# OJ1529_G03.21-1 Kinase-like protein splice variant 1, Oryza sativa [Q0JI70]

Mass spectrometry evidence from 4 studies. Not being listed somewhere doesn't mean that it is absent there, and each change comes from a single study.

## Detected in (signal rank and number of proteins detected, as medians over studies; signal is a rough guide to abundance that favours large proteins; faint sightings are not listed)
• leaf  no. 1600 of 7500 (3 studies, 1600 to 1900)
• seed  no. 1900 of 6000 (1 study)
• seedling  no. 2300 of 4200 (1 study)